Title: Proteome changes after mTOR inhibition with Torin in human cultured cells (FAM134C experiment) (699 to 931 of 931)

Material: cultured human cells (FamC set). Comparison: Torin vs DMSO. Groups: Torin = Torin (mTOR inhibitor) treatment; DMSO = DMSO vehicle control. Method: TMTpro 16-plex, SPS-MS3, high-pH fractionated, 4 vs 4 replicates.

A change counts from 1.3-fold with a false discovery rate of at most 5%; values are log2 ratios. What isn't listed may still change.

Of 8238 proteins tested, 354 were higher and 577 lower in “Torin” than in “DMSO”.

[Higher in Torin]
gene	protein_name	log2_fold_change	consistent_replicates
USP25	Ubiquitin carboxyl-terminal hydrolase 25	+0.4	4/4
ANXA5	Annexin A5	+0.4	4/4
BRD3	Bromodomain-containing protein 3	+0.4	4/4
PFKL	ATP-dependent 6-phosphofructokinase, liver type	+0.4	4/4
OSBPL1A	Oxysterol-binding protein-related protein 1	+0.4	4/4

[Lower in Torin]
gene_name	name	log2_fold_change	consistent_replicates
TBL2	Transducin beta-like protein 2	-0.5	4/4
PKMYT1	Membrane-associated tyrosine- and threonine-specific cdc2-inhibitory kinase	-0.5	4/4
TECR	Very-long-chain enoyl-CoA reductase	-0.5	4/4
CAMLG	Guided entry of tail-anchored proteins factor CAMLG	-0.5	4/4
REEP5	Receptor expression-enhancing protein 5	-0.5	4/4
TAP1	Antigen peptide transporter 1	-0.5	4/4
ST3GAL1	CMP-N-acetylneuraminate-beta-galactosamide-alpha-2,3-sialyltransferase 1	-0.5	4/4
SEMA7A	Semaphorin-7A	-0.5	4/4
SPCS3	Signal peptidase complex subunit 3	-0.5	4/4
PRDX4	Peroxiredoxin-4	-0.5	4/4
FLVCR1	Choline/ethanolamine transporter FLVCR1	-0.5	4/4
TMX1	Thioredoxin-related transmembrane protein 1	-0.5	4/4
CYTH3	Cytohesin-3	-0.5	4/4
SLC30A1	Proton-coupled zinc antiporter SLC30A1	-0.5	4/4
PCLAF	PCNA-associated factor	-0.5	4/4
VKORC1L1	Vitamin K epoxide reductase complex subunit 1-like protein 1	-0.5	4/4
ITPRIPL2	Inositol 1,4,5-trisphosphate receptor-interacting protein-like 2	-0.5	4/4
GJC1	Gap junction gamma-1 protein	-0.5	4/4
ERLIN1	Erlin-1	-0.5	4/4
ERGIC1	Endoplasmic reticulum-Golgi intermediate compartment protein 1	-0.5	4/4
LATS2	Serine/threonine-protein kinase LATS2	-0.5	4/4
ZNHIT6	Box C/D snoRNA protein 1	-0.5	4/4
PANK3	Pantothenate kinase 3	-0.5	4/4
LCLAT1	Lysocardiolipin acyltransferase 1	-0.5	4/4
SEC22B	Vesicle-trafficking protein SEC22b	-0.5	4/4
SLC31A1	High affinity copper uptake protein 1	-0.5	4/4
RNF145	RING finger protein 145	-0.5	4/4
DHDDS	Dehydrodolichyl diphosphate synthase complex subunit DHDDS	-0.5	4/4
POLR3G	DNA-directed RNA polymerase III subunit RPC7	-0.5	4/4
HACD3	Very-long-chain (3R)-3-hydroxyacyl-CoA dehydratase 3	-0.5	4/4
HSF2	Heat shock factor protein 2	-0.5	4/4
ATF6	Cyclic AMP-dependent transcription factor ATF-6 alpha	-0.5	4/4
MANBAL	Protein MANBAL	-0.5	4/4
DNMT3B	DNA (cytosine-5)-methyltransferase 3B	-0.5	4/4
ELMOD2	ELMO domain-containing protein 2	-0.5	4/4
MINPP1	Multiple inositol polyphosphate phosphatase 1	-0.5	4/4
PLAT	Tissue-type plasminogen activator	-0.5	4/4
BTBD10	BTB/POZ domain-containing protein 10	-0.5	4/4
KIF20A	Kinesin-like protein KIF20A	-0.5	4/4
TMT1B	Thiol S-methyltransferase TMT1B	-0.5	4/4
TTC17	Tetratricopeptide repeat protein 17	-0.5	4/4
LPCAT4	Lysophospholipid acyltransferase LPCAT4	-0.5	4/4
WT1	Wilms tumor protein	-0.5	4/4
CLSTN1	Calsyntenin-1	-0.5	4/4
GORASP1	Golgi reassembly-stacking protein 1	-0.5	4/4
ASH1L	Histone-lysine N-methyltransferase ASH1L	-0.5	4/4
TUSC2	Tumor suppressor candidate 2	-0.5	4/4
MBOAT2	Membrane-bound glycerophospholipid O-acyltransferase 2	-0.5	4/4
ISCA1	Iron-sulfur cluster assembly 1 homolog, mitochondrial	-0.5	4/4
SMIM13	Small integral membrane protein 13	-0.5	4/4
POFUT2	GDP-fucose protein O-fucosyltransferase 2	-0.5	4/4
RHBDD2	Rhomboid domain-containing protein 2	-0.5	4/4
ATP6AP2	Renin receptor	-0.5	4/4
SPCS1	Signal peptidase complex subunit 1	-0.5	4/4
CCNB2	G2/mitotic-specific cyclin-B2	-0.5	4/4
SMIM26	Small integral membrane protein 26	-0.5	4/4
SKP2	S-phase kinase-associated protein 2	-0.5	4/4
LRRC8E	Volume-regulated anion channel subunit LRRC8E	-0.5	4/4
FBXO11	F-box only protein 11	-0.5	4/4
CALU	Calumenin	-0.5	4/4
SLC39A11	Zinc transporter ZIP11	-0.5	4/4
NOMO2	BOS complex subunit NOMO2	-0.5	4/4
ZFYVE16	Zinc finger FYVE domain-containing protein 16	-0.5	4/4
AAGAB	Alpha- and gamma-adaptin-binding protein p34	-0.5	4/4
PAAT	ATPase PAAT	-0.5	4/4
PCYT1A	Choline-phosphate cytidylyltransferase A	-0.5	4/4
RPAP2	Putative RNA polymerase II subunit B1 CTD phosphatase RPAP2	-0.5	4/4
ARLN	Sarcoplasmic/endoplasmic reticulum calcium ATPase regulator ARLN	-0.5	4/4
MARCHF6	E3 ubiquitin-protein ligase MARCHF6	-0.5	4/4
DERL1	Derlin-1	-0.5	4/4
POMK	Protein O-mannose kinase	-0.5	4/4
FEM1B	Protein fem-1 homolog B	-0.5	4/4
PTPN1	Tyrosine-protein phosphatase non-receptor type 1	-0.5	4/4
SDF2L1	Stromal cell-derived factor 2-like protein 1	-0.5	4/4
TMEM120A	Transmembrane protein 120A	-0.4	4/4
ACOX1	Peroxisomal acyl-coenzyme A oxidase 1	-0.4	4/4
CTNNAL1	Alpha-catulin	-0.4	4/4
TBC1D20	TBC1 domain family member 20	-0.4	4/4
CGB3	Choriogonadotropin subunit beta 3	-0.4	4/4
ATL1	Atlastin-1	-0.4	4/4
SHCBP1	SHC SH2 domain-binding protein 1	-0.4	4/4
SLC4A7	Sodium bicarbonate cotransporter 3	-0.4	4/4
JAGN1	Protein jagunal homolog 1	-0.4	4/4
B3GNT2	N-acetyllactosaminide beta-1,3-N-acetylglucosaminyltransferase 2	-0.4	4/4
NUFIP2	FMR1-interacting protein NUFIP2	-0.4	4/4
ZNF106	Zinc finger protein 106	-0.4	4/4
CROT	Peroxisomal carnitine O-octanoyltransferase	-0.4	4/4
POTEJ	POTE ankyrin domain family member J	-0.4	4/4
DNAJC3	DnaJ homolog subfamily C member 3	-0.4	4/4
LGALS8	Galectin-8	-0.4	4/4
CSDE1	Cold shock domain-containing protein E1	-0.4	4/4
LPCAT3	Lysophospholipid acyltransferase 5	-0.4	4/4
PLAUR	Urokinase plasminogen activator surface receptor	-0.4	4/4
RCN1	Reticulocalbin-1	-0.4	4/4
TFRC	Transferrin receptor protein 1	-0.4	4/4
ANTXR2	Anthrax toxin receptor 2	-0.4	4/4
ALG8	Dolichyl pyrophosphate Glc1Man9GlcNAc2 alpha-1,3-glucosyltransferase	-0.4	4/4
TAX1BP1	Tax1-binding protein 1	-0.4	4/4
FANCM	Fanconi anemia group M protein	-0.4	4/4
FBN2	Fibrillin-2	-0.4	4/4
ANKLE2	Ankyrin repeat and LEM domain-containing protein 2	-0.4	4/4
YIPF5	Protein YIPF5	-0.4	4/4
CD320	CD320 antigen	-0.4	4/4
ALDH3A2	Aldehyde dehydrogenase family 3 member A2	-0.4	4/4
SERPINE2	Glia-derived nexin	-0.4	4/4
DNAJC16	DnaJ homolog subfamily C member 16	-0.4	4/4
SPHK1	Sphingosine kinase 1	-0.4	4/4
EGFL7	Epidermal growth factor-like protein 7	-0.4	4/4
UCK2	Uridine-cytidine kinase 2	-0.4	4/4
FCRLB	Fc receptor-like B	-0.4	4/4
RAC2	Ras-related C3 botulinum toxin substrate 2	-0.4	4/4
P4HB	Protein disulfide-isomerase	-0.4	4/4
ATAD2B	ATPase family AAA domain-containing protein 2B	-0.4	4/4
FAM177A1	Protein FAM177A1	-0.4	4/4
FNDC3B	Fibronectin type III domain-containing protein 3B	-0.4	4/4
MTHFD2	Bifunctional methylenetetrahydrofolate dehydrogenase/cyclohydrolase, mitochondrial	-0.4	4/4
HM13	Signal peptide peptidase	-0.4	4/4
BLZF1	Golgin-45	-0.4	4/4
ICE1	Little elongation complex subunit 1	-0.4	4/4
GDPD1	Lysophospholipase D GDPD1	-0.4	4/4
MBOAT7	Membrane-bound acylglycerophosphatidylinositol O-acyltransferase MBOAT7	-0.4	4/4
RGPD5	RANBP2-like and GRIP domain-containing protein 5/6	-0.4	4/4
COX16	Cytochrome c oxidase assembly protein COX16 homolog, mitochondrial	-0.4	4/4
ALKBH1	Nucleic acid dioxygenase ALKBH1	-0.4	4/4
CERS5	Ceramide synthase 5	-0.4	4/4
ENG	Endoglin	-0.4	4/4
UFSP2	Ufm1-specific protease 2	-0.4	4/4
NTN1	Netrin-1	-0.4	4/4
MYDGF	Myeloid-derived growth factor	-0.4	4/4
SEC61A1	Protein transport protein Sec61 subunit alpha isoform 1	-0.4	4/4
B4GALT1	Beta-1,4-galactosyltransferase 1	-0.4	4/4
DCAF12	DDB1- and CUL4-associated factor 12	-0.4	4/4
VMA12	Vacuolar ATPase assembly protein VMA12	-0.4	4/4
SURF4	Surfeit locus protein 4	-0.4	4/4
SGPL1	Sphingosine-1-phosphate lyase 1	-0.4	4/4
IL27RA	Interleukin-27 receptor subunit alpha	-0.4	4/4
QSOX2	Sulfhydryl oxidase 2	-0.4	4/4
SLC39A14	Metal cation symporter ZIP14	-0.4	4/4
CASTOR2	Cytosolic arginine sensor for mTORC1 subunit 2	-0.4	4/4
RAB7B	Ras-related protein Rab-7b	-0.4	4/4
BCORL1	BCL-6 corepressor-like protein 1	-0.4	4/4
ATF7IP	Activating transcription factor 7-interacting protein 1	-0.4	4/4
RFWD3	E3 ubiquitin-protein ligase RFWD3	-0.4	4/4
CEP85	Centrosomal protein of 85 kDa	-0.4	4/4
ARHGEF26	Rho guanine nucleotide exchange factor 26	-0.4	4/4
SEC22A	Vesicle-trafficking protein SEC22a	-0.4	4/4
NBAS	NBAS subunit of NRZ tethering complex	-0.4	4/4
TAP2	Antigen peptide transporter 2	-0.4	4/4
RRP36	Ribosomal RNA processing protein 36 homolog	-0.4	4/4
P4HA1	Prolyl 4-hydroxylase subunit alpha-1	-0.4	4/4
PLOD2	Procollagen-lysine,2-oxoglutarate 5-dioxygenase 2	-0.4	4/4
REXO1	RNA exonuclease 1 homolog	-0.4	4/4
SLCO4A1	Solute carrier organic anion transporter family member 4A1	-0.4	4/4
PEX16	Peroxisomal membrane protein PEX16	-0.4	4/4
TRIM4	E3 ubiquitin-protein ligase TRIM4	-0.4	4/4
PIAS4	E3 SUMO-protein ligase PIAS4	-0.4	4/4
SEC11A	Signal peptidase complex catalytic subunit SEC11A	-0.4	4/4
CANX	Calnexin	-0.4	4/4
GPR89B	Golgi pH regulator B	-0.4	4/4
ADPGK	ADP-dependent glucokinase	-0.4	4/4
MKRN2	E3 ubiquitin-protein ligase makorin-2	-0.4	4/4
CLMN	Calmin	-0.4	4/4
HSPA5	Endoplasmic reticulum chaperone BiP	-0.4	4/4
ABHD5	1-acylglycerol-3-phosphate O-acyltransferase ABHD5	-0.4	4/4
GPT2	Alanine aminotransferase 2	-0.4	4/4
CLGN	Calmegin	-0.4	4/4
OTUD5	OTU domain-containing protein 5	-0.4	4/4
ERP44	Endoplasmic reticulum resident protein 44	-0.4	4/4
P3H1	Prolyl 3-hydroxylase 1	-0.4	4/4
P3H4	Endoplasmic reticulum protein SC65	-0.4	4/4
TP53I11	Tumor protein p53-inducible protein 11	-0.4	4/4
SUV39H1	Histone-lysine N-methyltransferase SUV39H1	-0.4	4/4
PDZD8	PDZ domain-containing protein 8	-0.4	4/4
PLOD1	Procollagen-lysine,2-oxoglutarate 5-dioxygenase 1	-0.4	4/4
TRIM32	E3 ubiquitin-protein ligase TRIM32	-0.4	4/4
ORMDL3	ORM1-like protein 3	-0.4	4/4
TMEM248	Transmembrane protein 248	-0.4	4/4
SLC4A2	Anion exchange protein 2	-0.4	4/4
ALG11	GDP-Man:Man(3)GlcNAc(2)-PP-Dol alpha-1,2-mannosyltransferase	-0.4	4/4
CDK5RAP1	Mitochondrial tRNA methylthiotransferase CDK5RAP1	-0.4	4/4
CERCAM	Inactive glycosyltransferase 25 family member 3	-0.4	4/4
TPST2	Protein-tyrosine sulfotransferase 2	-0.4	4/4
DDX3X	ATP-dependent RNA helicase DDX3X	-0.4	4/4
SEMA4B	Semaphorin-4B	-0.4	4/4
TRAF4	TNF receptor-associated factor 4	-0.4	4/4
RTN1	Reticulon-1	-0.4	4/4
TPBG	Trophoblast glycoprotein	-0.4	4/4
HKDC1	Hexokinase HKDC1	-0.4	4/4
AFF4	AF4/FMR2 family member 4	-0.4	4/4
SFT2D2	Vesicle transport protein SFT2B	-0.4	4/4
ARG2	Arginase-2, mitochondrial	-0.4	4/4
ABCC5	ATP-binding cassette sub-family C member 5	-0.4	4/4
PIGG	GPI ethanolamine phosphate transferase 2, catalytic subunit	-0.4	4/4
PIGO	GPI ethanolamine phosphate transferase 3, catalytic subunit	-0.4	4/4
PLEKHG3	Pleckstrin homology domain-containing family G member 3	-0.4	4/4
APC	Adenomatous polyposis coli protein	-0.4	4/4
SPCS2	Signal peptidase complex subunit 2	-0.4	4/4
POGLUT1	Protein O-glucosyltransferase 1	-0.4	4/4
NUS1	Dehydrodolichyl diphosphate synthase complex subunit NUS1	-0.4	4/4
LRP4	Low-density lipoprotein receptor-related protein 4	-0.4	4/4
TPX2	Targeting protein for Xklp2	-0.4	4/4
ANTKMT	Adenine nucleotide translocase lysine N-methyltransferase	-0.4	4/4
INAFM2	Putative transmembrane protein INAFM2	-0.4	4/4
PREB	Guanine nucleotide-exchange factor SEC12	-0.4	4/4
TCF25	Ribosome quality control complex subunit TCF25	-0.4	4/4
ANGEL1	Protein angel homolog 1	-0.4	4/4
MAGEA1	Melanoma-associated antigen 1	-0.4	4/4
TMEM19	Transmembrane protein 19	-0.4	4/4
TNFAIP1	BTB/POZ domain-containing adapter for CUL3-mediated RhoA degradation protein 2	-0.4	4/4
MIER3	Mesoderm induction early response protein 3	-0.4	4/4
ULBP3	UL16-binding protein 3	-0.4	4/4
CNTNAP1	Contactin-associated protein 1	-0.4	4/4
GZF1	GDNF-inducible zinc finger protein 1	-0.4	4/4
GAS2L3	GAS2-like protein 3	-0.4	4/4
VRK2	Serine/threonine-protein kinase VRK2	-0.4	4/4
RFT1	Man(5)GlcNAc(2)-PP-dolichol translocation protein RFT1	-0.4	4/4
SLC7A6	Y+L amino acid transporter 2	-0.4	4/4
SPDL1	Protein Spindly	-0.4	4/4
KIDINS220	Kinase D-interacting substrate of 220 kDa	-0.4	4/4
CLK3	Dual specificity protein kinase CLK3	-0.4	4/4
FASN	Fatty acid synthase	-0.4	4/4
DNA2	DNA replication ATP-dependent helicase/nuclease DNA2	-0.4	4/4
BICD2	Protein bicaudal D homolog 2	-0.4	4/4
ERP29	Endoplasmic reticulum resident protein 29	-0.4	4/4
SLC7A11	Cystine/glutamate transporter	-0.4	4/4
OIP5	Protein Mis18-beta	-0.4	4/4
C18orf32	UPF0729 protein C18orf32	-0.4	4/4
GTPBP8	GTP-binding protein 8	-0.4	4/4